## Zea mays LOC100282843 (GTP-binding nuclear protein) [A0A804NG48]

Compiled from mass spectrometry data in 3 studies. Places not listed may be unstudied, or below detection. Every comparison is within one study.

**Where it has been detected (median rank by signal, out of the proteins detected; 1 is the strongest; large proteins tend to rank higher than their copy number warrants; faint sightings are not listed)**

* leaf: rank 250 of 1400 (2 studies, 160 to 350)
* root: rank 250 of 1000 (2 studies, 240 to 260)

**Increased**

* water stress vs well-watered, in leaves of drought-sensitive popcorn inbred line L61 (Zea mays var. everta): quantified only in sensitive stressed (n=3)
* water stress vs well-watered, in leaves of drought-tolerant popcorn inbred line L71 (Zea mays var. everta): quantified only in tolerant stressed (n=3)
* PEG osmotic stress vs control in tolerant line, in leaves of popcorn maize seedlings of the osmotic-tolerant inbred line 1824-2: 3.3-fold (n=3)
* PEG osmotic stress vs control in sensitive line, in leaves of popcorn maize seedlings of the osmotic-sensitive inbred line 1877-3: 3.1-fold (n=3)